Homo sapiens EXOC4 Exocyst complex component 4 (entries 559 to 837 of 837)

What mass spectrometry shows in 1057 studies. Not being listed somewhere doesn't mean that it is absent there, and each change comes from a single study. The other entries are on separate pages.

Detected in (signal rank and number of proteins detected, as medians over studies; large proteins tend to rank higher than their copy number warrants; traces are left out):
• stratum corneum	rank 2100 of 3500 (1 study)
• parietal cortex	rank 2200 of 3700 (1 study)
• anterior lens capsule	rank 2600 of 5500 (1 study)
• cytotrophoblast progenitor cells	rank 1900 of 2900 (1 study)
• intestinal organoid monolayers (Homo sapiens with microbial community)	rank 2800 of 6300 (1 study)
• Ramos cells	rank 2900 of 6600 (3 studies, 1900 to 3400)
• pluripotent stem cells	rank 2700 of 5600 (1 study)
• PeTa cells	rank 2200 of 3700 (1 study)
• glioblastoma primary cells	rank 2000 of 3200 (1 study)
• DAOY cells	rank 2800 of 5900 (2 studies, 2700 to 2800)
• CD4+CCR6+ T cells	rank 2500 of 5000 (1 study)
• frontal cortex	rank 2300 of 3900 (4 studies, 1200 to 2600)
• trophectoderm stem cells	rank 2000 of 3000 (1 study)
• gastric cancer cell lines	rank 3100 of 7500 (1 study)
• urinary bladder	rank 2000 of 3100 (2 studies, 870 to 3100)
• macrophages	rank 2200 of 3600 (2 studies)
• placental villi	rank 2100 of 3200 (1 study)
• H9 embryonic stem cells	rank 2400 of 4600 (1 study)
• 451Lu cells	rank 2300 of 4000 (1 study)
• vertebra	rank 2700 of 5700 (1 study)
• naive pluripotent stem cells	rank 2400 of 4300 (1 study)
• BE(2)-C cells	rank 3100 of 7400 (1 study)
• endometrium	rank 2300 of 4000 (1 study)
• T cells	rank 2500 of 4800 (4 studies, 2300 to 2800)
• H1299 cells	rank 3200 of 7500 (2 studies, 2800 to 3600)
• low-density neutrophils	rank 2100 of 3200 (1 study)
• differentiated neurons	rank 2100 of 3200 (1 study)
• H4 neuroglioma cells	rank 2200 of 3500 (1 study)
• teratoma	rank 2200 of 3400 (1 study)
• ChiPS4 cells	rank 2300 of 3900 (1 study)
• Caco-2 cells (Homo sapiens with Severe acute respiratory syndrome coronavirus 2)	rank 2600 of 5100 (4 studies, 1500 to 3000)
• CD8+ CAR-T cells	rank 3000 of 6400 (1 study)
• SW48 cells	rank 2200 of 3400 (1 study)
• iPSC-derived podocytes	rank 2200 of 3400 (1 study)
• coronary artery endothelial cells	rank 2600 of 4800 (2 studies, 2200 to 3000)
• LP-1 cells	rank 3400 of 8100 (1 study)
• induced regulatory T cells	rank 2200 of 3500 (1 study)
• HPB-ALL cells	rank 2100 of 3200 (1 study)
• right atrial appendage	rank 2400 of 3900 (1 study)
• Caki-1 cells	rank 2200 of 3400 (1 study)
• HEK293 Flp-In cells	rank 3500 of 8400 (1 study)
• PEER cells	rank 2200 of 3400 (1 study)
• DKFZ-BT66 cells	rank 2900 of 5700 (1 study)
• T2 cells	rank 2600 of 4700 (1 study)
• HCC1937 cells	rank 2400 of 4100 (1 study)
• LPS141 cells	rank 3100 of 6600 (1 study)
• neuroblastoma cells	rank 2300 of 3800 (1 study)
• tonsil	rank 2700 of 5000 (1 study)
• HSB-2 cells	rank 2200 of 3300 (1 study)
• LOUCY cells	rank 2300 of 3600 (1 study)
• skull	rank 2700 of 5100 (1 study)
• liver	rank 2700 of 4900 (14 studies, middle half 2400 to 3200)
• left ventricle	rank 2700 of 5000 (5 studies, 2500 to 3600)
• cardiac microtissue	rank 2200 of 3300 (1 study)
• HBEC3-KT cells	rank 2600 of 4600 (1 study)
• head and neck squamous cell carcinoma tumor	rank 3700 of 9200 (1 study)
• interventricular septum	rank 2800 of 5400 (1 study)
• spleen	rank 2200 of 3200 (1 study)
• acute myeloid leukemia cells	rank 2600 of 4300 (1 study)
• KMS-34 cells	rank 2700 of 4700 (1 study)
• SK-MEL-2 cells	rank 3200 of 6600 (1 study)
• EBC-1 cells	rank 3300 of 7100 (1 study)
• bone marrow plasma cells	rank 3000 of 5900 (1 study)
• olfactory mucosa	rank 2300 of 3300 (1 study)
• bile duct	rank 2700 of 4600 (1 study)
• SK-HEP-1 cells	rank 2400 of 3600 (1 study)
• iPSC-derived cardiomyocyte differentiation culture	rank 2600 of 4400 (1 study)
• activated CD4+ T cells	rank 2300 of 3400 (1 study)
• luminal progenitor cells	rank 3100 of 5800 (1 study)
• CCRF-CEM cells	rank 2400 of 3600 (1 study)
• KARPAS-45 cells	rank 2300 of 3400 (1 study)
• heart	rank 2700 of 4300 (2 studies, 2300 to 3000)
• trophectoderm-like cells	rank 3700 of 8600 (1 study)
• myocardium	rank 3100 of 6000 (1 study)
• HD-MB03 cells	rank 2700 of 4300 (2 studies, 2500 to 2800)
• femoral artery	rank 2500 of 3600 (1 study)
• aortic smooth muscle cells	rank 3000 of 5300 (1 study)
• hepatocytes	rank 2900 of 4800 (2 studies, 2600 to 3100)
• A2780 cells	rank 3500 of 7300 (3 studies, 3000 to 3800)
• MUTZ-3 cells	rank 2700 of 4200 (1 study)
• QBI-293 cells	rank 3400 of 7000 (1 study)
• ileum	rank 2500 of 3500 (1 study)
• occipital cortex	rank 2600 of 3800 (1 study)
• OV81.2 cells	rank 3600 of 7200 (1 study)
• HepAD38 cells	rank 2800 of 4400 (1 study)
• HEL cells	rank 3200 of 5500 (1 study)
• KM12C cells	rank 3500 of 6800 (1 study)
• HCT-15 cells	rank 3200 of 5400 (1 study)
• EGI-1 cells	rank 3400 of 5800 (1 study)
• CD4+ CAR-T cells	rank 3200 of 5100 (1 study)
• patient-derived glioblastoma cells	rank 2800 of 4100 (1 study)
• VL-17A cells	rank 3500 of 6100 (1 study)
• SK-N-SH cells (Homo sapiens with Severe acute respiratory syndrome coronavirus 2)	rank 3000 of 4600 (1 study)
• CD4+ T cells	rank 3900 of 7700 (2 studies, 3100 to 4800)
• jejunal enteroids	rank 3700 of 6700 (1 study)
• SK-N-BE(2)-C cells	rank 3100 of 4700 (1 study)
• jejunal enterocytes	rank 3600 of 6200 (1 study)
• jejunal mucosa	rank 3900 of 6400 (1 study)
• mammary xenograft tumor (Homo sapiens with Mus musculus)	rank 4400 of 8300 (1 study)

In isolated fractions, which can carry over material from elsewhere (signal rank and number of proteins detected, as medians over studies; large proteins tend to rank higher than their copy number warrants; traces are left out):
• RS4;11 cells, cell surface	rank 100 of 570 (1 study)
• RT4 cells, amyloid fraction	rank 180 of 1300 (1 study)
• OVCAR-8 cells, cell surface	rank 200 of 1300 (1 study)
• K562 cells, lysosomal insoluble fraction	rank 370 of 3600 (1 study)
• fetal cortex cerebroids, insoluble extracellular matrix fraction	rank 350 of 2500 (1 study)
• plasma cells, cell surface	rank 420 of 3500 (1 study)
• fibroblasts, organelles	rank 620 of 6700 (1 study)
• fibroblasts, organelles (Homo sapiens with Murine respirovirus)	rank 650 of 6700 (1 study)
• iPSC-derived cortical neurons, insoluble fraction	rank 540 of 3200 (1 study)
• SK-BR-3 cells, membranes	rank 500 of 2500 (1 study)
• A549 cells, early endosomes (Homo sapiens with Influenza A virus)	rank 940 of 7400 (1 study)
• virions (Human betaherpesvirus 5 with Homo sapiens)	rank 590 of 2800 (1 study)
• metastatic melanoma tissue, extracellular vesicles	rank 880 of 6000 (1 study)
• PANC-1 cells, extracellular vesicles	rank 570 of 2500 (1 study)
• HT-1197 cells, amyloid fraction	rank 440 of 1500 (1 study)
• angular gyrus, sarkosyl-insoluble fraction	rank 1000 of 7500 (1 study)
• iPSC-derived motor neurons, synaptosomes	rank 670 of 3300 (1 study)
• Jurkat cells, extracellular vesicles	rank 800 of 4600 (1 study)
• MOLM-14 cells, extracellular vesicles	rank 650 of 2800 (1 study)
• fibroblasts, nucleus (Homo sapiens with Murine respirovirus)	rank 1000 of 6600 (1 study)
• HEK293 cells, mitochondria	rank 700 of 2900 (1 study)
• Caco-2 cells, membranes	rank 670 of 2600 (1 study)
• cerebral cortex, microvessels	rank 1000 of 6100 (1 study)
• SHEP21N cells, membranes	rank 760 of 3200 (1 study)
• fibroblasts, nucleus	rank 1100 of 6600 (1 study)
• PC-3 cells, membranes	rank 910 of 4600 (1 study)
• glioblastoma cells, mitochondria-associated membranes	rank 1200 of 7500 (1 study)
• pancreatic cancer cell lines, cell surface	rank 840 of 3600 (1 study)
• AMO-1 cells, cell surface	rank 820 of 3400 (1 study)
• pancreatic cancer cell lines, nucleus	rank 760 of 2800 (1 study)
• Expi293F cells, extracellular vesicles	rank 770 of 2900 (1 study)
• MM.1S cells, cell surface	rank 810 of 2900 (1 study)
• spinal cord, synaptoneurosomes	rank 1100 of 5500 (1 study)
• HEK293 cells, polysome fractions 9-10	rank 820 of 2900 (1 study)
• PNT2 cells, membranes	rank 850 of 3000 (1 study)
• Huh7 cells, cytoplasm	rank 1200 of 5700 (1 study)
• K562 cells, NP-40-soluble fraction	rank 1200 of 5400 (1 study)
• HCT116 cells, nucleus	rank 1100 of 4700 (1 study)
• K562 cells, lysosomes	rank 1100 of 3700 (1 study)
• cerebral cortex, synaptoneurosomes	rank 1300 of 5400 (1 study)
• IMR-90 cells, insoluble fraction	rank 1500 of 7300 (1 study)
• A549 cells, late endosomes (Homo sapiens with Influenza A virus)	rank 1600 of 7200 (1 study)
• LAPC-4 cells, extracellular vesicles	rank 1500 of 5600 (1 study)
• HEK293T cells, microsomes	rank 1800 of 6400 (1 study)
• engineered vascular tissue, ECM-enriched extract (guanidine)	rank 2200 of 7800 (1 study)

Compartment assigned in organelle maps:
• plasma membrane (UniProt gives midbody and midbody ring)	MRC-5 cells, HFFF2 cells, fibroblasts
• cytosol, including cytoskeleton	HCC827 cells, NCI-H322 cells

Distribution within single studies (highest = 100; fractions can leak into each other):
• hepatic stellate cells 100, liver sinusoidal endothelial cells 71, Kupffer cells 59, hepatocytes 8
• foreskin fibroblasts 100, induced pluripotent stem cells 55, embryoid bodies 55
• Kasumi-1 cells 100, HL-60 cells 86, Mono-Mac-6 cells 74, ME-1 cells 74, down to SIG-M5 cells 45
• TT cells 100, COR-L24 cells 57, KYSE-270 cells 53, SU.86.86 cells 36
• fractions of trophectoderm stem cells: extracellular vesicles 100, nanovesicles 85, whole 35
• RPE1 cells 100, HEK293T cells 79, U2OS cells 61, HCT116 cells 46
• SNU-387 cells 100, SNU-182 cells 82, PLC/PRF/5 cells 61, Hep3B cells 56, down to HuH-6 cells 20
• A431 cells 100, MCF7 cells 100, NCI-H1975 cells 84, NCI-H2030 cells 78, down to LPS141 cells 49
• Panc 10.05 cells 100, HPAC cells 94, AsPC-1 cells 77, PANC-1 cells 59, down to MIA PaCa-2 cells 29
• SNU-387 cells 100, SNU-182 cells 83, PLC/PRF/5 cells 62, PH5CH-LTm cells 58, down to Huh-6 cells 20
• OVSAHO cells 100, NIH:OVCAR-3 cells 84, KURAMOCHI cells 78, ES-2 cells 76, down to A2780 cells 31
• fractions of neural stem cells: whole 100, cytosol 100, nucleus 38
• fractions of HEK293T cells: whole 100, microsomes 84, REEP5-positive ER membrane vesicles 35

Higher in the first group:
• human Calu-3 cells | SARS-CoV-2 infection (24 h) vs mock | 1.4-fold (n=3)
• 10-week cortical organoids differentiated from human induced pluripotent stem cells vs human induced pluripotent stem cells (UCLiOO017-A-1 line) | cortical organoids (IDMA medium) vs undifferentiated iPSCs | 1.6-fold (n=3)
• 10-week cortical organoids differentiated from human induced pluripotent stem cells vs human induced pluripotent stem cells (UCLiOO017-A-1 line) | cortical organoids (BrainPhys medium) vs undifferentiated iPSCs | 1.6-fold (n=3)
• urea-soluble insoluble fraction of human HEK293 cells transfected with huntingtin exon 1 constructs | Httex1 72Q vs Httex1 16Q | 2.6-fold (n=3)
• urea-soluble insoluble fraction of human HEK293 cells transfected with huntingtin exon 1 constructs | Httex1 72Q-GFP vs GFP alone | 11-fold (n=3)
• extracellular vesicles from human HEK-293T cells | TSPAN2 overexpression vs CD63 overexpression | 1.6-fold (n=3)
• hepatic progenitor cells (day 9 of differentiation) derived from human embryonic stem cells | HNF4A DNA-binding domain deletion vs wild type, at day 9 | 2.5-fold (n=4)
• hepatic progenitor cells (day 9 of differentiation) derived from human embryonic stem cells | HNF4A SUMO consensus motif mutant (K365R, D367A) vs wild type, at day 9 | 1.9-fold (n=4)
• immature hepatocytes (day 16 of differentiation) derived from human embryonic stem cells | HNF4A DNA-binding domain deletion vs wild type, at day 16 | 1.8-fold (n=4)
• induced hepatocytes differentiated from human iPSCs in culture vs human induced pluripotent stem cells | induced hepatocytes vs iPSCs, both control | 1.5-fold (n=5)
• human hiPSC-derived Ngn2-induced neurons vs human hiPSCs | Ngn2-induced neurons (18 days) vs hiPSCs | 2.3-fold (n=2)
• H9 human embryonic stem cells differentiating into induced neurons by NGN2 induction | day 2 vs day 0 of neuronal differentiation | 1.4-fold (n=2)
• H9 human embryonic stem cells differentiating into induced neurons by NGN2 induction | day 4 vs day 0 of neuronal differentiation | 1.5-fold (n=2)
• H9 human embryonic stem cells differentiating into induced neurons by NGN2 induction | day 6 vs day 0 of neuronal differentiation | 1.4-fold (n=2)
• H9 human embryonic stem cells differentiating into induced neurons by NGN2 induction | day 8 vs day 0 of neuronal differentiation | 1.4-fold (n=2); this study has 2 more such comparisons
• human iPSC-derived cells carrying doxycycline-inducible NGN2, cultured feeder-free | day 7 of neuronal induction vs undifferentiated iPSCs | 2.3-fold (n=3)
• human iPSC-derived cells carrying doxycycline-inducible NGN2, cultured feeder-free | day 14 of neuronal induction vs undifferentiated iPSCs | 2.5-fold (n=3)
• human KOLF2.1J iPSCs differentiated into neurons in culture | day 10 of neuronal differentiation vs undifferentiated iPSCs | 1.6-fold (n=5)
• human KOLF2.1J iPSCs differentiated into neurons in culture | day 14 of neuronal differentiation vs undifferentiated iPSCs | 1.6-fold (n=5)
• human KOLF2.1J iPSCs differentiated into neurons in culture | day 21 of neuronal differentiation vs undifferentiated iPSCs | 1.6-fold (n=5)
• human KOLF2.1J iPSCs differentiated into neurons in culture | day 28 of neuronal differentiation vs undifferentiated iPSCs | 1.7-fold (n=5)
• liver tissue from patients with hepatocellular carcinoma | hepatocellular carcinoma tumor vs adjacent non-tumor tissue | 1.8-fold (n=124)
• human LUHMES cells differentiated towards neurons in culture | day 15 of differentiation vs day 0, wild type | 2-fold (n=3)
• human MCF7 breast cancer cells | long-term estrogen deprivation vs parental regular medium | 1.5-fold (n=3)
• human MDA-MB-231 breast cancer cells | palbociclib (7 days) vs DMSO, in serum-containing medium | 1.6-fold (n=2)
• human MDA-MB-231 breast cancer cells | palbociclib (7 days) vs DMSO, serum-free medium for the last 24 h | 1.5-fold (n=3)
• human MDA-MB-231 triple-negative breast cancer cells | radioresistant vs parental (radiosensitive) | 1.9-fold (n=3)
• conditioned medium of immortalized Duchenne muscular dystrophy human myotubes | SETDB1 knockdown vs control siRNA, both with TGFb1 | quantified only in siSETDB1 + TGFb (n=3)
• human PC3 prostate cancer cells vs human RWPE-1 benign prostate epithelial cells | PC3 prostate cancer cells vs benign RWPE-1 cells, both in MEM | 1.6-fold (n=3)
• human ReNcell neural stem cells differentiated into neurons | day 3 vs day 0 of neuronal induction, 2D culture | 1.5-fold (n=2)
• human ReNcell neural stem cells differentiated into neurons | day 8 vs day 0 of neuronal induction, 2D culture | 1.8-fold (n=2)
• human ReNcell neural stem cells differentiated into neurons | day 18 vs day 0 of neuronal induction, 2D culture | 1.8-fold (n=2)
• human ReNcell neural stem cells differentiated into neurons | day 8 vs day 0 of neuronal induction, 3D culture | 1.4-fold (n=2)
• human ReNcell neural stem cells differentiated into neurons | day 18 vs day 0 of neuronal induction, 3D culture | 1.6-fold (n=2)
• human naive pluripotent stem cells differentiated in 2D culture toward trophectoderm | 2% DMSO vs N2B27 medium without DMSO | 1.6-fold

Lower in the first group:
• human 22Rv1 prostate cancer cells | PeS-9 (4 µM, 4 h) vs DMSO vehicle | 1.5-fold (n=3)
• primary human brain astrocytes cultured from healthy cortical tissue | SARS-CoV-2 infection vs mock | 1.3-fold (n=3)
• primary human brain astrocytes cultured from healthy cortical tissue | HIV-1 and SARS-CoV-2 co-infection vs mock | 1.5-fold (n=3)
• primary B cells isolated from human peripheral blood and cultured | EBV infection (7 days) vs uninfected | 1.4-fold (n=3)
• primary B cells isolated from human peripheral blood and cultured | EBV infection (14 days) vs uninfected | 1.4-fold (n=3)
• primary B cells isolated from human peripheral blood and cultured | EBV infection (28 days) vs uninfected | 1.4-fold (n=3)
• brain tissue from human donors | c9+FTLD-TDP vs healthy control | 1.6-fold (n=10)
• human BT-549 breast cancer cells vs human MCF-10A breast epithelial cells | BT-549 triple-negative breast cancer cells vs non-tumorigenic MCF-10A cells | 1.8-fold (n=9)
• human CRL-1620 brain cancer cells | Plasmax vs EMEM culture medium | quantified only in EMEM (n=3)
• frontal cortex tissue homogenates from human donors | cerebral amyloid angiopathy vs non-demented controls (Braak 0-3) | 1.6-fold (n=5)
• human induced pluripotent stem cells 201B7 vs human dermal fibroblasts HDF1388 in culture | iPSC 201B7 vs parental dermal fibroblasts | 1.6-fold (n=3)
• human Ff-I01 iPSCs differentiated into hepatocyte-like cells in 2D culture | day 7 of differentiation vs day 0 iPSCs | 1.3-fold (n=3)
• lysosomes isolated by Lyso-IP from human K562 CRISPRi cells (total lysosomal extract) | ATP6V1E1 knockdown vs non-targeting control | 1.6-fold (n=3)
• human LNCaP prostate cancer cells vs human RWPE-1 benign prostate epithelial cells | LNCaP prostate cancer cells vs benign RWPE-1 cells, both in MEM | 1.5-fold (n=3)
• membrane proteins from human lung adenocarcinoma cell lines | CL1-5 cell line vs CL1-0 cell line | quantified only in CL1-0 (n=3)
• human PANC-1 pancreatic carcinoma cells | vvDD-IL2 vaccinia virus infection vs mock | 1.3-fold (n=4)
• human SEM B-cell acute lymphoblastic leukemia cells carrying an auxin-inducible degron on CTCF | CTCF degradation by IAA (24 h) vs untreated | 1.4-fold (n=3)
• human SEM B-cell acute lymphoblastic leukemia cells carrying an auxin-inducible degron on CTCF | CTCF degradation by IAA (48 h) vs untreated | 1.8-fold (n=3)
• full-thickness skin biopsies from leg wounds of healthy older adults | 7 days after wounding vs 1 day after wounding | 1.3-fold (n=14)

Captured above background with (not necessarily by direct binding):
• streptavidin pull-downs from human A2780 ovarian cancer cells expressing mycBirA* | mycBirA*-Rab11a vs mycBirA* alone | quantified only in Rab11a (n=4)
• anti-His pull-downs from human A549 lung carcinoma cells transfected with GFP-His-tagged constructs | NCAP-GFP-His pull-down vs GFP-His alone, both after 100 µM arsenite for 1 h | quantified only in NCAP, arsenite (n=3)
• pull-downs with NeutrAvidin beads from lysates of human bone marrow stromal cells | sHA1 pull-down vs biotin alone | quantified only in sHA1 (n=5)
• pull-downs with NeutrAvidin beads from lysates of human bone marrow stromal cells | 6psHA pull-down vs biotin alone | quantified only in 6psHA (n=5)
• pull-downs with NeutrAvidin beads from lysates of human bone marrow stromal cells | ppsHA pull-down vs biotin alone | quantified only in ppsHA (n=5)
• pull-downs with NeutrAvidin beads from lysates of human bone marrow stromal cells | heparin pull-down vs biotin alone | quantified only in heparin (n=5)
• anti-FLAG pull-downs from human BT-16 atypical teratoid rhabdoid tumor cells | 3xFLAG-AMBRA1 pull-down vs 3xFLAG alone, both with pevonedistat | 2.2-fold (n=5)
• human cerebrospinal fluid peptides in the flow-through of mixed-mode anion exchange glycopeptide enrichment | nanoparticle set A enrichment vs no nanoparticles | quantified only in Nanoparticle A (n=2)
• human cells expressing BirA-FLAG fusion proteins, biotin-labelled proteins | EIF4A2-BirA-FLAG BioID vs empty BirA-FLAG BioID | 2.1-fold (n=2)
• human cells expressing BirA-FLAG fusion proteins, biotin-labelled proteins | EIF4A2-BirA-FLAG BioID vs EGFP-BirA-FLAG BioID | 2.2-fold (n=2)
• GFP-Trap pull-downs from human HEK-293 T-REx Flp-In cells | GFP-METTL9 pull-down vs GFP alone | 4.6-fold (n=3)
• streptavidin pull-downs of biotinylated proteins from human Flp-In T-REx HEK293 cells | TurboID-SCAPER pull-down vs untagged cells, both with combretastatin A4 | 3.2-fold (n=2)
• anti-GFP pull-downs from human HEK293 cells infected with ASFV | GFP-MGF360-21R pull-down vs GFP alone | quantified only in MGF360-21R (n=3)
• streptavidin pull-downs of biotinylated proteins from human HEK293 DPP9 knockout Flp-In T-REx cells | HA-miniTurboID-DPP9 S730A pull-down vs cells without bait, both with thapsigargin | quantified only in mTB-DPP9 S730A bait (n=2)
• anti-GFP pull-downs from human HEK293T cells transiently expressing GFP-fusion proteins | GFP-TRIB3 pull-down vs GFP alone | quantified only in TRIB3 WT (n=3)
• anti-GFP BiCAP pull-downs from human HEK293T cells co-expressing V1 and V2 constructs | FAM134B BiCAP pull-down vs control vector pull-down, both with Torin 1 | 2.5-fold (n=3)
• streptavidin pull-downs from human HEK293T (Flp-In T-REx 293) cells with tetracycline-induced expression of the biotin ligase BirA*, grown with biotin | PSMC2-BirA* pull-down vs BirA* alone | 4.2-fold (n=4)
• BioID streptavidin pull-downs from human HEK293T cells | TRMT112-BirA* pull-down vs BirA* alone | 2.6-fold (n=5)
• BioID1 streptavidin pull-downs from human HEK293T cells | BioID1-LRRK2 pull-down vs BioID1 tag alone | 2.9-fold (n=8)
• streptavidin pull-downs from human HEK293 T-REx cells expressing BirA*-FLAG fusions, induced with tetracycline and treated with biotin | EPHA2-BirA*-FLAG BioID vs YFP-BirA*-FLAG control | 8.1-fold (n=3)
• RNA-binding protein pull-downs from human Jurkat T cells co-incubated with EVs from RBE cells | EV RNA-tagged pull-down vs control, 1 h co-incubation | 2.2-fold (n=3)
• anti-HSP27 immunoprecipitations from human LNCaP prostate cancer cells | HSP27 immunoprecipitation vs beads-only control | 2.3-fold (n=3)
• anti-FLAG pull-downs from human MDA-MB-231 cells | Flag-UBL3 pull-down vs Flag empty vector | 5.5-fold (n=3)
• BioID streptavidin pull-downs from human melanoma cells | MCAM-BirA*-HA pull-down vs Lyn11-BirA*-HA pull-down | 3.3-fold (n=3)
• StcE E447D mucin pull-downs from human OVCAR-3 ovarian cancer cell lysate vs human OVCAR-3 ovarian cancer cell lysate | StcE E447D pull-down vs unenriched lysate | 23-fold (n=3)
• anti-HSP27 immunoprecipitations from human PC-3 prostate cancer cells | HSP27 immunoprecipitation vs beads-only control | 4.9-fold (n=3)
• streptavidin-enriched proteins from human SJSA-1 cells photo-crosslinked with clickable probes | probe 1 vs Navtemadlin alone without probe | quantified only in Probe 1 (n=4)
• anti-Flag pull-downs from human SW620 colorectal cancer cells | SLAP-Flag pull-down vs control pull-down | 2.5-fold (n=3)
• anti-gH immunoprecipitates from human TIME microvascular endothelial cells | anti-gH IP of cells with wild-type gO virions vs uninfected cells | quantified only in WT virions (n=3)

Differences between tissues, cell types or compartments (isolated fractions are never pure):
• Homo sapiens A549 cells | late vs early endosomes, infected without amphotericin B | 1.9-fold lower (n=3)
• Homo sapiens CD4+ T cells | nucleus vs cytosol, resting cells | 2.6-fold lower (n=3)
• Homo sapiens CD4+ T cells | membrane/organelle fraction vs cytosol, resting cells | 1.9-fold lower (n=3)
• conditioned medium of human DiFi colorectal cancer cells | exomeres vs extracellular vesicle pellet, 2D culture | quantified only in EV pellet 2D (n=3)
• conditioned medium of human DiFi colorectal cancer cells | supermeres vs extracellular vesicle pellet, 2D culture | quantified only in EV pellet 2D (n=3)
• conditioned medium of human DiFi colorectal cancer cells | exomeres vs extracellular vesicle pellet, 3D culture | quantified only in EV pellet 3D (n=3)
• conditioned medium of human DiFi colorectal cancer cells | supermeres vs extracellular vesicle pellet, 3D culture | quantified only in EV pellet 3D (n=3)
• Homo sapiens | embryonic stem cells vs foreskin fibroblasts | quantified only in Fibroblasts (n=3)
• Homo sapiens | fibroblasts vs iPSCs | 1.8-fold higher (n=3)
• Homo sapiens foreskin fibroblasts | nuclear vs cytoplasmic fraction, mock-infected | 5.4-fold lower (n=3)
• Homo sapiens | hepatic stellate cells vs hepatocytes | 13-fold higher (n=3)
• Homo sapiens | liver sinusoidal endothelial cells vs hepatocytes | 9.1-fold higher (n=3)
• human neural stem cells | nucleus vs whole cell input | 2.4-fold lower (n=4)
• human neural stem cells | nucleus vs cytosol | 2.6-fold lower (n=4)
• human SW620 colorectal cancer cells | small extracellular vesicles vs cell lysate | quantified only in SW620 sEV (n=3)
• human SW620 colorectal cancer cells | large extracellular vesicles vs cell lysate | quantified only in SW620 lEV (n=3)
• human SW620 colorectal cancer cells | small membrane-bound remnants vs cell lysate | quantified only in SW620 sMB-R (n=3)
• Homo sapiens trophectoderm stem cells | extracellular vesicles vs whole cell lysate | 3-fold higher (n=6)

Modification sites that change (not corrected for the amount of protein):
• S226 phosphorylation (Q96A65): human BT-474 cells | 10% serum (10 min) vs untreated | 2.2-fold lower (n=4)
• S226 phosphorylation (Q96A65): human cardiac myocytes (HCM) in culture | 10% serum (10 min) vs untreated | 2.8-fold lower (n=4)
• S226 phosphorylation (Q96A65): human Jurkat T cells | activation for 15 min vs unstimulated | 1.5-fold lower (n=3)
• S226 phosphorylation (Q96A65): human Jurkat T cells | activation for 6 h vs unstimulated | 2.9-fold lower (n=3)
• S226 phosphorylation (Q96A65): human Jurkat T cells | activation for 18 h vs unstimulated | 4.7-fold lower (n=3)
• S32 phosphorylation (Q96A65): human BL-2 Burkitt lymphoma cells | 30 min anti-IgM stimulation vs unstimulated, both with DMSO solvent | 2.9-fold higher (n=2)
• S32 phosphorylation (Q96A65): human skin-derived mast cells cultured from skin | SCF (8 min) vs untreated | 3.4-fold higher (n=3)
• S32 phosphorylation (Q96A65): human skin-derived mast cells cultured from skin | SCF (30 min) vs untreated | 3.3-fold higher (n=3)
• S32 phosphorylation (Q96A65): human skin-derived mast cells cultured from foreskin tissue | SCF (8 min) vs untreated | 3.4-fold higher (n=3)
• S32 phosphorylation (Q96A65): human skin-derived mast cells cultured from foreskin tissue | SCF (30 min) vs untreated | 3.3-fold higher (n=3)
• S32 phosphorylation (Q96A65): human SW-480 colorectal adenocarcinoma cells | LB-100 (4 µM, 12 h) vs untreated | 2.7-fold higher (n=4)
• T237 phosphorylation (Q96A65): human cardiac myocytes (HCM) in culture | 10% serum (10 min) vs untreated | 5.3-fold higher (n=4)
• T237 phosphorylation (Q96A65): human PANC-1 pancreatic carcinoma cells | vvDD-IL2 vaccinia virus infection vs mock | 1.6-fold lower (n=4)
• T237 phosphorylation (Q96A65): human RPE-1 retinal pigment epithelial cells | kinase-dead DYRK1A(K188R)-SFB vs wild-type DYRK1A-SFB overexpression | 1.6-fold higher (n=4)
• T237 phosphorylation (Q96A65): human U251 glioblastoma cells | 10 µM ALGERNON (72 h) vs untreated | 1.9-fold higher (n=4)
• T33 phosphorylation (Q96A65): human BL-2 Burkitt lymphoma cells | 30 min anti-IgM stimulation vs unstimulated, both with DMSO solvent | 1.9-fold higher (n=2)
• T33 phosphorylation (Q96A65): human OVCAR-8 ovarian cancer cells | brigatinib (2.5 µM, 24 h) vs untreated | 4.9-fold lower (n=3)
• Y247 phosphotyrosine (Q96A65): human TMD8 lymphoma cells expressing BTK | pirtobrutinib vs DMSO in wild-type BTK cells | 1.3-fold lower (n=2)
• Y247 phosphotyrosine (Q96A65): human TMD8 lymphoma cells expressing BTK | pirtobrutinib vs DMSO in BTK L528W cells | 2.2-fold lower (n=3)